Title: Proteome of freshly thawed cryopreserved human primary hepatocytes (rows 1–408 of 4085)

Hepatocytes were isolated from histologically normal surplus liver tissue removed during resection surgery in cancer patients, then cryopreserved. Here the cells were analysed straight after thawing, without any culture. Such cells serve as a reference for the native hepatocyte phenotype when judging how well cultured hepatocyte models, such as 3D spheroids, keep liver functions.

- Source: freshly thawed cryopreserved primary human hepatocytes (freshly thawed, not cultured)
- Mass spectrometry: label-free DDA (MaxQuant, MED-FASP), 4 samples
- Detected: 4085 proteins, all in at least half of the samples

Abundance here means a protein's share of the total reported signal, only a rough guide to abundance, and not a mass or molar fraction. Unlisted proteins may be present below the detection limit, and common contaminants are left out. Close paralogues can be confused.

Rank	Symbol	Protein	Amount (ppm)
1	CPS1	Carbamoyl-phosphate synthase [ammonia], mitochondrial	37000
2	ADH1B	All-trans-retinol dehydrogenase [NAD(+)] ADH1B	31000
3	CES1	Liver carboxylesterase 1	19000
4	EPHX1	Epoxide hydrolase 1	14000
5	ADH4	All-trans-retinol dehydrogenase [NAD(+)] ADH4	13000
6	FTCD	Formimidoyltransferase-cyclodeaminase	11000
7	HMGCS2	Hydroxymethylglutaryl-CoA synthase, mitochondrial	11000
8	AGXT	Alanine--glyoxylate aminotransferase	10000
9	ALDOB	Fructose-bisphosphate aldolase B	9700
10	ACTG1	Actin, cytoplasmic 2	9500
11	ALDH1A1	Aldehyde dehydrogenase 1A1	9400
12	FASN	Fatty acid synthase	8400
13	DCXR	L-xylulose reductase	8200
14	ALDH2	Aldehyde dehydrogenase, mitochondrial	8100
15	GSTA1	Glutathione S-transferase A1	7100
16	GLUD1	Glutamate dehydrogenase 1, mitochondrial	7100
17	ACAA2	3-ketoacyl-CoA thiolase, mitochondrial	7000
18	ATP5F1B	ATP synthase F(1) complex subunit beta, mitochondrial	7000
19	PCK2	Phosphoenolpyruvate carboxykinase [GTP], mitochondrial	7000
20	ACSL1	Long-chain-fatty-acid--CoA ligase 1	6900
21	PEBP1	Phosphatidylethanolamine-binding protein 1	6800
22	HADHA	Trifunctional enzyme subunit alpha, mitochondrial	5900
23	ECHS1	Enoyl-CoA hydratase, mitochondrial	5800
24	EHHADH	Peroxisomal bifunctional enzyme	5700
25	PRDX6	Peroxiredoxin-6	5500
26	BHMT	Betaine--homocysteine S-methyltransferase 1	5500
27	ALDH1L1	Cytosolic 10-formyltetrahydrofolate dehydrogenase	5500
28	H3-3A	Histone H3.3	5300
29	GATM	Glycine amidinotransferase, mitochondrial	5300
30	ATP5F1A	ATP synthase F(1) complex subunit alpha, mitochondrial	5200
31	ARG1	Arginase-1	4900
32	P4HB	Protein disulfide-isomerase	4900
33	UGP2	UTP--glucose-1-phosphate uridylyltransferase	4900
34	CAT	Catalase	4800
35	TKFC	Triokinase/FMN cyclase	4600
36	ASS1	Argininosuccinate synthase	4600
37	ADH1C	Alcohol dehydrogenase 1C	4500
38	HSPD1	60 kDa heat shock protein, mitochondrial	4100
39	MTHFD1	C-1-tetrahydrofolate synthase, cytoplasmic	4000
40	FBP1	Fructose-1,6-bisphosphatase 1	4000
41	SLC27A5	Long-chain fatty acid transport protein 5	3900
42	CALR	Calreticulin	3900
43	KRT8	Keratin, type II cytoskeletal 8	3900
44	ABAT	4-aminobutyrate aminotransferase, mitochondrial	3700
45	EEF1A1/EEF1A1P5	Elongation factor 1-alpha 1	3600
46	AOX1	Aldehyde oxidase	3600
47	FABP1	Fatty acid-binding protein, liver	3500
48	ACAT1	Acetyl-CoA acetyltransferase, mitochondrial	3400
49	HSP90B1	Endoplasmin	3400
50	IDH1	Isocitrate dehydrogenase [NADP] cytoplasmic	3300
51	GRHPR	Glyoxylate reductase/hydroxypyruvate reductase	3300
52	GOT2	Aspartate aminotransferase, mitochondrial	3300
53	ANXA6	Annexin A6	3300
54	ADH1A	Alcohol dehydrogenase 1A	3300
55	KRT18	Keratin, type I cytoskeletal 18	3300
56	OTC	Ornithine transcarbamylase, mitochondrial	3200
57	PC	Pyruvate carboxylase, mitochondrial	3200
58	CTSD	Cathepsin D	3100
59	MDH2	Malate dehydrogenase, mitochondrial	3100
60	GANAB	Neutral alpha-glucosidase AB	3000
61	ALDH6A1	Methylmalonate-semialdehyde/malonate-semialdehyde dehydrogenase [acylating], mitochondrial	3000
62	CYP4A11	Cytochrome P450 4A11	3000
63	MYH9	Myosin-9	3000
64	ETFA	Electron transfer flavoprotein subunit alpha, mitochondrial	2900
65	PDIA3	Protein disulfide-isomerase A3	2800
66	ALDH4A1	Delta-1-pyrroline-5-carboxylate dehydrogenase, mitochondrial	2800
67	PGM1	Phosphoglucomutase-1	2800
68	CBR1	Carbonyl reductase [NADPH] 1	2700
69	PYGL	Glycogen phosphorylase, liver form	2700
70	ALB	Albumin	2700
71	ADH6	Alcohol dehydrogenase 6	2700
72	H2BC21/H2BC3/H2BC17/…	Histone H2B type 2-E	2700
73	HADHB	Trifunctional enzyme subunit beta, mitochondrial	2600
74	AKR1C3	Aldo-keto reductase family 1 member C3	2600
75	TST	Thiosulfate sulfurtransferase	2500
76	ACY1	Aminoacylase-1	2500
77	HSPA5	Endoplasmic reticulum chaperone BiP	2500
78	AGL	Glycogen debranching enzyme	2500
79	SULT1A1	Sulfotransferase 1A1	2500
80	HPD	4-hydroxyphenylpyruvate dioxygenase	2500
81	PDIA4	Protein disulfide-isomerase A4	2500
82	TPI1	Triosephosphate isomerase	2400
83	CYB5A	Cytochrome b5	2400
84	SLC25A13	Electrogenic aspartate/glutamate antiporter SLC25A13, mitochondrial	2400
85	ACSM2B	Acyl-coenzyme A synthetase ACSM2B, mitochondrial	2400
86	FMO3	Flavin-containing monooxygenase 3	2300
87	MTTP	Microsomal triglyceride transfer protein large subunit	2300
88	SPTAN1	Spectrin alpha chain, non-erythrocytic 1	2300
89	NNT	NAD(P) transhydrogenase, mitochondrial	2300
90	HSD17B4	Peroxisomal multifunctional enzyme type 2	2300
91	ECH1	Delta(3,5)-Delta(2,4)-dienoyl-CoA isomerase, mitochondrial	2300
92	AKR1A1	Aldo-keto reductase family 1 member A1	2300
93	SORD	Sorbitol dehydrogenase	2200
94	H4C1	Histone H4	2200
95	MAOB	Amine oxidase [flavin-containing] B	2200
96	ALDH7A1	Alpha-aminoadipic semialdehyde dehydrogenase	2200
97	LDHA	L-lactate dehydrogenase A chain	2200
98	MPST	3-mercaptopyruvate sulfurtransferase	2100
99	PKLR	Pyruvate kinase PKLR	2100
100	EPHX2	Bifunctional epoxide hydrolase 2	2100
101	SELENBP1	Methanethiol oxidase	2100
102	EEF2	Elongation factor 2	2100
103	HSPE1	10 kDa heat shock protein, mitochondrial	2100
104	HSD17B6	17-beta-hydroxysteroid dehydrogenase type 6	2100
105	SHMT1	Serine hydroxymethyltransferase, cytosolic	2100
106	SULT2A1	Sulfotransferase 2A1	2000
107	GLDC	Glycine dehydrogenase (decarboxylating), mitochondrial	2000
108	ETFB	Electron transfer flavoprotein subunit beta	2000
109	ALDH5A1	Succinate-semialdehyde dehydrogenase, mitochondrial	2000
110	SCP2	Sterol carrier protein 2	2000
111	HADH	Hydroxyacyl-coenzyme A dehydrogenase, mitochondrial	2000
112	H2AC6/H2AC14/H2AC12/…	Histone H2A type 1-C	1900
113	TUBA1B	Tubulin alpha-1B chain	1900
114	IDH2	Isocitrate dehydrogenase [NADP], mitochondrial	1900
115	BDH1	D-beta-hydroxybutyrate dehydrogenase, mitochondrial	1900
116	HSP90AA1	Heat shock protein HSP 90-alpha	1900
117	GPT	Alanine aminotransferase 1	1900
118	ACADS	Short-chain specific acyl-CoA dehydrogenase, mitochondrial	1900
119	SARDH	Sarcosine dehydrogenase, mitochondrial	1800
120	DMGDH	Dimethylglycine dehydrogenase, mitochondrial	1800
121	ENO1	Alpha-enolase	1800
122	FLNB	Filamin-B	1800
123	RPN1	Dolichyl-diphosphooligosaccharide--protein glycosyltransferase subunit 1	1800
124	HSPA9	Stress-70 protein, mitochondrial	1800
125	ACADM	Medium-chain specific acyl-CoA dehydrogenase, mitochondrial	1800
126	SLC25A6	ADP/ATP translocase 3	1800
127	CYP1A2	Cytochrome P450 1A2	1800
128	PHGDH	D-3-phosphoglycerate dehydrogenase	1700
129	ACOT2	Acyl-coenzyme A thioesterase 2, mitochondrial	1700
130	MAT1A	S-adenosylmethionine synthase isoform type-1	1700
131	ASL	Argininosuccinate lyase	1700
132	RRBP1	Ribosome-binding protein 1	1700
133	IQGAP2	Ras GTPase-activating-like protein IQGAP2	1700
134	PGK1	Phosphoglycerate kinase 1	1700
135	CYP2E1	Cytochrome P450 2E1	1700
136	DECR1	2,4-dienoyl-CoA reductase [(3E)-enoyl-CoA-producing], mitochondrial	1700
137	CYP4F3	Cytochrome P450 4F3	1600
138	ALDH1B1	Aldehyde dehydrogenase X, mitochondrial	1600
139	SPTBN1	Spectrin beta chain, non-erythrocytic 1	1600
140	ACAA1	3-ketoacyl-CoA thiolase, peroxisomal	1600
141	SOD1	Superoxide dismutase [Cu-Zn]	1600
142	ACTN4	Alpha-actinin-4	1600
143	HAO1	2-Hydroxyacid oxidase 1	1600
144	ACADSB	Short/branched chain specific acyl-CoA dehydrogenase, mitochondrial	1600
145	GSTO1	Glutathione S-transferase omega-1	1600
146	CRYZ	Quinone oxidoreductase	1600
147	PTGR1	Prostaglandin reductase 1	1600
148	ADH5	Alcohol dehydrogenase class-3	1600
149	RIDA	2-iminobutanoate/2-iminopropanoate deaminase	1600
150	PHB1	Prohibitin 1	1600
151	SLC27A2	Long-chain fatty acid transport protein 2	1600
152	HSPA8	Heat shock cognate 71 kDa protein	1500
153	UGT2B4	UDP-glucuronosyltransferase 2B4	1500
154	GSTM1	Glutathione S-transferase Mu 1	1500
155	UGT2B7	UDP-glucuronosyltransferase 2B7	1500
156	FAH	Fumarylacetoacetase	1500
157	LAP3	Cytosol aminopeptidase	1500
158	AKR1C4	Aldo-keto reductase family 1 member C4	1500
159	CYP2C8	Cytochrome P450 2C8	1500
160	RPN2	Dolichyl-diphosphooligosaccharide--protein glycosyltransferase subunit 2	1500
161	CNDP2	Cytosolic non-specific dipeptidase	1400
162	HAAO	3-hydroxyanthranilate 3,4-dioxygenase	1400
163	CA2	Carbonic anhydrase 2	1400
164	RDH16	Retinol dehydrogenase 16	1400
165	ACADVL	Very long-chain specific acyl-CoA dehydrogenase, mitochondrial	1400
166	AKR7A3	Aldo-keto reductase family 7 member A3	1400
167	CYP2C9	Cytochrome P450 2C9	1400
168	SDHA	Succinate dehydrogenase [ubiquinone] flavoprotein subunit, mitochondrial	1400
169	GOT1	Aspartate aminotransferase, cytoplasmic	1400
170	PLEC	Plectin	1400
171	CANX	Calnexin	1400
172	QDPR	Dihydropteridine reductase	1400
173	MTARC2	Mitochondrial amidoxime reducing component 2	1400
174	HSD11B1	11-beta-hydroxysteroid dehydrogenase 1	1400
175	PHB2	Prohibitin-2	1300
176	CYP2A6/CYP2A13	Cytochrome P450 2A6	1300
177	PRDX1	Peroxiredoxin-1	1300
178	SOD2	Superoxide dismutase [Mn], mitochondrial	1300
179	ACOX2	Peroxisomal acyl-coenzyme A oxidase 2	1300
180	ACO1	Cytoplasmic aconitate hydratase	1300
181	GDI2	Rab GDP dissociation inhibitor beta	1300
182	CES2	Cocaine esterase	1300
183	GSTA2	Glutathione S-transferase A2	1300
184	AIFM1	Apoptosis-inducing factor 1, mitochondrial	1300
185	ABHD14B	Putative protein-lysine deacylase ABHD14B	1300
186	UGT1A6	UDP-glucuronosyltransferase 1A6	1300
187	YWHAE	14-3-3 protein epsilon	1300
188	BAAT	Bile acid-CoA:amino acid N-acyltransferase	1300
189	PRDX2	Peroxiredoxin-2	1300
190	UGT2B15	UDP-glucuronosyltransferase 2B15	1200
191	UGT2B10	UDP-glucuronosyltransferase 2B10	1200
192	ALDH9A1	4-trimethylaminobutyraldehyde dehydrogenase	1200
193	NAPRT	Nicotinate phosphoribosyltransferase	1200
194	AHNAK	Neuroblast differentiation-associated protein AHNAK	1200
195	FH	Fumarate hydratase, mitochondrial	1200
196	GPD1	Glycerol-3-phosphate dehydrogenase [NAD(+)], cytoplasmic	1200
197	TUBB4B/TUBB4A	Tubulin beta-4B chain	1200
198	CYP2C19	Cytochrome P450 2C19	1200
199	SLC25A1	Tricarboxylate transport protein, mitochondrial	1200
200	SHMT2	Serine hydroxymethyltransferase, mitochondrial	1200
201	GLYAT	Glycine N-acyltransferase	1100
202	KHK	Ketohexokinase	1100
203	MAOA	Amine oxidase [flavin-containing] A	1100
204	TF	Serotransferrin	1100
205	NADK2	NAD kinase 2, mitochondrial	1100
206	CLTC	Clathrin heavy chain 1	1100
207	HGD	Homogentisate 1,2-dioxygenase	1000
208	PPIB	Peptidyl-prolyl cis-trans isomerase B	1000
209	MTCH2	Mitochondrial carrier homolog 2	1000
210	NNMT	Nicotinamide N-methyltransferase	1000
211	C3	Complement C3	1000
212	TKT	Transketolase	1000
213	UROC1	Urocanate hydratase	1000
214	LMNA	Prelamin-A/C	1000
215	GALK1	Galactokinase	1000
216	HIBCH	3-hydroxyisobutyryl-CoA hydrolase, mitochondrial	1000
217	PDIA6	Protein disulfide-isomerase A6	1000
218	VCP	Transitional endoplasmic reticulum ATPase	1000
219	CYB5R3	NADH-cytochrome b5 reductase 3	1000
220	POR	NADPH--cytochrome P450 reductase	1000
221	DDT/DDTL	D-dopachrome decarboxylase	990
222	H1-2	Histone H1.2	980
223	PARK7	Parkinson disease protein 7	980
224	TUFM	Elongation factor Tu, mitochondrial	980
225	EEF1G	Elongation factor 1-gamma	970
226	FMO5	Flavin-containing monooxygenase 5	970
227	BLVRB	Flavin reductase (NADPH)	970
228	FTL	Ferritin light chain	960
229	ACO2	Aconitate hydratase, mitochondrial	960
230	PGRMC1	Membrane-associated progesterone receptor component 1	960
231	ALAD	Delta-aminolevulinic acid dehydratase	950
232	ALDH3A2	Aldehyde dehydrogenase family 3 member A2	950
233	AKR1C1	Aldo-keto reductase family 1 member C1	950
234	AHCY	Adenosylhomocysteinase	950
235	PBLD	Phenazine biosynthesis-like domain-containing protein	940
236	HSD17B10	3-hydroxyacyl-CoA dehydrogenase type-2	940
237	SLC25A20	Mitochondrial carnitine/acylcarnitine carrier protein	930
238	SND1	Staphylococcal nuclease domain-containing protein 1	920
239	MMUT	Methylmalonyl-CoA mutase, mitochondrial	910
240	MT-CO2	Cytochrome c oxidase subunit 2	890
241	RPL13A	Large ribosomal subunit protein uL13	880
242	PAH	Phenylalanine-4-hydroxylase	880
243	PRDX4	Peroxiredoxin-4	880
244	AK2	Adenylate kinase 2, mitochondrial	870
245	ACOX1	Peroxisomal acyl-coenzyme A oxidase 1	870
246	ANXA4	Annexin A4	870
247	RPS3	Small ribosomal subunit protein uS3	860
248	SUCLG2	Succinate--CoA ligase [GDP-forming] subunit beta, mitochondrial	860
249	CYP27A1	Sterol 26-hydroxylase, mitochondrial	860
250	TGM2	Protein-glutamine gamma-glutamyltransferase 2	850
251	REEP6	Receptor expression-enhancing protein 6	850
252	ETFDH	Electron transfer flavoprotein-ubiquinone oxidoreductase, mitochondrial	850
253	GPI	Glucose-6-phosphate isomerase	850
254	HSPA1B/HSPA1A	Heat shock 70 kDa protein 1B	830
255	UGDH	UDP-glucose 6-dehydrogenase	830
256	GBE1	1,4-alpha-glucan-branching enzyme	830
257	PGAM1	Phosphoglycerate mutase 1	820
258	PPIA	Peptidyl-prolyl cis-trans isomerase A	820
259	DPYS	Dihydropyrimidinase	820
260	NIPSNAP1	Protein NipSnap homolog 1	820
261	C4B	Complement C4-B	810
262	CTH	Cystathionine gamma-lyase	810
263	CALM3/CALM2/CALM1	Calmodulin-3	800
264	CFL1	Cofilin-1	790
265	CYP8B1	7-alpha-hydroxycholest-4-en-3-one 12-alpha-hydroxylase	790
266	HSD17B13	17-beta-hydroxysteroid dehydrogenase 13	780
267	ASPDH	Aspartate dehydrogenase domain-containing protein	780
268	ECI1	Enoyl-CoA delta isomerase 1, mitochondrial	780
269	PGD	6-phosphogluconate dehydrogenase, decarboxylating	770
270	DHRS1	Dehydrogenase/reductase SDR family member 1	770
271	NIT2	Omega-amidase NIT2	770
272	CYP3A4	Cytochrome P450 3A4	770
273	RPS27A/UBC	Ubiquitin-ribosomal protein eS31 fusion protein	760
274	ACSF3	Malonate--CoA ligase ACSF3, mitochondrial	750
275	CMBL	Carboxymethylenebutenolidase homolog	750
276	ABCD3	ATP-binding cassette sub-family D member 3	750
277	VDAC1	Non-selective voltage-gated ion channel VDAC1	750
278	HSDL2	Hydroxysteroid dehydrogenase-like protein 2	740
279	MOGS	Mannosyl-oligosaccharide glucosidase	740
280	AK3	GTP:AMP phosphotransferase AK3, mitochondrial	740
281	GSTT1	Glutathione S-transferase theta-1	740
282	CRYL1	Lambda-crystallin homolog	740
283	ECHDC2	Enoyl-CoA hydratase domain-containing protein 2, mitochondrial	730
284	ATP5PO	ATP synthase peripheral stalk subunit OSCP, mitochondrial	730
285	CPT2	Carnitine O-palmitoyltransferase 2, mitochondrial	720
286	SLC25A3	Solute carrier family 25 member 3	720
287	PRKCSH	Glucosidase 2 subunit beta	720
288	HSPB1	Heat shock protein beta-1	720
289	GYS2	Glycogen [starch] synthase, liver	720
290	GAPDH	Glyceraldehyde-3-phosphate dehydrogenase	710
291	AGMAT	Guanidino acid hydrolase, mitochondrial	690
292	ERP29	Endoplasmic reticulum resident protein 29	690
293	PCCA	Propionyl-CoA carboxylase alpha chain, mitochondrial	690
294	UBA1	Ubiquitin-like modifier-activating enzyme 1	690
295	CTSB	Cathepsin B	690
296	CBS	Cystathionine beta-synthase	680
297	PNPO	Pyridoxine-5'-phosphate oxidase	670
298	ENTPD5	Nucleoside diphosphate phosphatase ENTPD5	670
299	ALDH8A1	2-aminomuconic semialdehyde dehydrogenase	670
300	HNRNPA2B1	Heterogeneous nuclear ribonucleoproteins A2/B1	670
301	PSME1	Proteasome activator complex subunit 1	670
302	NME2	Nucleoside diphosphate kinase B	660
303	SLC25A5	ADP/ATP translocase 2	660
304	ACAT2	Acetyl-CoA acetyltransferase, cytosolic	660
305	H6PD	GDH/6PGL endoplasmic bifunctional protein	650
306	HSP90AB1	Heat shock protein HSP 90-beta	650
307	HP	Haptoglobin	650
308	XDH	Xanthine dehydrogenase/oxidase	650
309	PIPOX	Peroxisomal sarcosine oxidase	650
310	APMAP	Adipocyte plasma membrane-associated protein	640
311	RPSA	Small ribosomal subunit protein uS2	640
312	C11orf54	Ester hydrolase C11orf54	640
313	ESD	S-formylglutathione hydrolase	640
314	AKR1D1	Aldo-keto reductase family 1 member D1	640
315	GNMT	Glycine N-methyltransferase	640
316	YWHAZ	14-3-3 protein zeta/delta	630
317	COX4I1	Cytochrome c oxidase subunit 4 isoform 1, mitochondrial	630
318	PFN1	Profilin-1	620
319	HIBADH	3-hydroxyisobutyrate dehydrogenase, mitochondrial	620
320	RPLP2	Large ribosomal subunit protein P2	620
321	TYMP	Thymidine phosphorylase	610
322	HNRNPK	Heterogeneous nuclear ribonucleoprotein K	610
323	STT3A	Dolichyl-diphosphooligosaccharide--protein glycosyltransferase subunit STT3A	610
324	OPLAH	5-oxoprolinase	600
325	GATD3	Glutamine amidotransferase-like class 1 domain-containing protein 3, mitochondrial	600
326	BHMT2	S-methylmethionine--homocysteine S-methyltransferase BHMT2	590
327	PSMA1	Proteasome subunit alpha type-1	590
328	UQCRC1	Cytochrome b-c1 complex subunit 1, mitochondrial	590
329	UPB1	Beta-ureidopropionase	590
330	RPS4X	Small ribosomal subunit protein eS4, X isoform	590
331	ECI2	Enoyl-CoA delta isomerase 2	590
332	ISOC2	Isochorismatase domain-containing protein 2	590
333	ARSL	Arylsulfatase L	580
334	TXN	Thioredoxin	580
335	ACSL5	Long-chain-fatty-acid--CoA ligase 5	580
336	TXNDC5	Thioredoxin domain-containing protein 5	570
337	DDOST	Dolichyl-diphosphooligosaccharide--protein glycosyltransferase 48 kDa subunit	570
338	HDLBP	Vigilin	570
339	TMT1B	Thiol S-methyltransferase TMT1B	570
340	HYOU1	Hypoxia up-regulated protein 1	570
341	RPS2	Small ribosomal subunit protein uS5	570
342	LRPPRC	Leucine-rich PPR motif-containing protein, mitochondrial	560
343	ATP5F1C	ATP synthase F(1) complex subunit gamma, mitochondrial	560
344	RPL3	Large ribosomal subunit protein uL3	560
345	PSME2	Proteasome activator complex subunit 2	560
346	PECR	Peroxisomal trans-2-enoyl-CoA reductase	560
347	PFKL	ATP-dependent 6-phosphofructokinase, liver type	560
348	PRDX3	Thioredoxin-dependent peroxide reductase, mitochondrial	560
349	COMT	Catechol O-methyltransferase	550
350	UGT1A4	UDP-glucuronosyltransferase 1A4	550
351	PLS3	Plastin-3	540
352	LSS	Lanosterol synthase	540
353	AK4	Adenylate kinase 4, mitochondrial	540
354	HMGCL	Hydroxymethylglutaryl-CoA lyase, mitochondrial	540
355	RPS9	Small ribosomal subunit protein uS4	540
356	FDXR	NADPH:adrenodoxin oxidoreductase, mitochondrial	530
357	QPRT	Nicotinate-nucleotide pyrophosphorylase [carboxylating]	530
358	PON1	Serum paraoxonase/arylesterase 1	530
359	SUCLG1	Succinate--CoA ligase [ADP/GDP-forming] subunit alpha, mitochondrial	530
360	HNRNPM	Heterogeneous nuclear ribonucleoprotein M	530
361	RPS3A	Small ribosomal subunit protein eS1	520
362	PCCB	Propionyl-CoA carboxylase beta chain, mitochondrial	520
363	TUBB	Tubulin beta chain	520
364	GSTK1	Glutathione S-transferase kappa 1	520
365	DHTKD1	2-oxoadipate dehydrogenase complex component E1	510
366	LMAN1	Protein ERGIC-53	510
367	MDH1	Malate dehydrogenase, cytoplasmic	510
368	TALDO1	Transaldolase	500
369	FTH1	Ferritin heavy chain	500
370	TMT1A	Thiol S-methyltransferase TMT1A	500
371	RPL4	Large ribosomal subunit protein uL4	500
372	ECHDC3	Enoyl-CoA hydratase domain-containing protein 3, mitochondrial	500
373	PSAT1	Phosphoserine aminotransferase	500
374	HAGH	Hydroxyacylglutathione hydrolase, mitochondrial	500
375	ACAD11	Acyl-CoA dehydrogenase family member 11	500
376	APOE	Apolipoprotein E	490
377	DBI	Acyl-CoA-binding protein	490
378	TPM3	Tropomyosin alpha-3 chain	490
379	SEC14L2	SEC14-like protein 2	480
380	NDUFS1	NADH-ubiquinone oxidoreductase 75 kDa subunit, mitochondrial	480
381	PRDX5	Peroxiredoxin-5, mitochondrial	480
382	CRAT	Carnitine O-acetyltransferase	480
383	ANXA5	Annexin A5	470
384	CMPK1	UMP-CMP kinase	470
385	EIF4A1	Eukaryotic initiation factor 4A-I	470
386	TPP1	Tripeptidyl-peptidase 1	470
387	SDHB	Succinate dehydrogenase [ubiquinone] iron-sulfur subunit, mitochondrial	470
388	PSMA7	Proteasome subunit alpha type-7	460
389	HNRNPA3	Heterogeneous nuclear ribonucleoprotein A3	460
390	ACSM2A	Acyl-coenzyme A synthetase ACSM2A, mitochondrial	460
391	CS	Citrate synthase, mitochondrial	460
392	RPLP0/RPLP0P6	Large ribosomal subunit protein uL10	460
393	IARS2	Isoleucine--tRNA ligase, mitochondrial	450
394	DHRS4	Dehydrogenase/reductase SDR family member 4	450
395	SEC31A	Protein transport protein Sec31A	450
396	PXMP2	Peroxisomal membrane protein 2	450
397	CPT1A	Carnitine O-palmitoyltransferase 1, liver isoform	450
398	NCL	Nucleolin	450
399	PCYOX1	Prenylcysteine oxidase 1	450
400	UQCRFS1/UQCRFS1P1	Cytochrome b-c1 complex subunit Rieske, mitochondrial	450
401	APRT	Adenine phosphoribosyltransferase	450
402	RPL13	Large ribosomal subunit protein eL13	440
403	B4DLN1	Mitochondrial dicarboxylate carrier	440
404	AADAC	Arylacetamide deacetylase	440
405	HSD17B2	17-beta-hydroxysteroid dehydrogenase type 2	430
406	DLST	Dihydrolipoyllysine-residue succinyltransferase component of 2-oxoglutarate dehydrogenase complex, mitochondrial	430
407	COPG1	Coatomer subunit gamma-1	430
408	RPL10/RPL10L	Large ribosomal subunit protein uL16	430

Carbamoyl-phosphate synthase 1 ranks first, and the urea-cycle enzymes argininosuccinate synthase and arginase-1 are also near the top. Alcohol dehydrogenases (ADH1B, ADH4, ADH1C), carboxylesterase 1 and glycine amidinotransferase point to the liver's detoxification and biosynthetic roles. Many top-ranked proteins are mitochondrial enzymes of fatty acid oxidation and ketogenesis, such as HMGCS2, HADHA and ACAA2.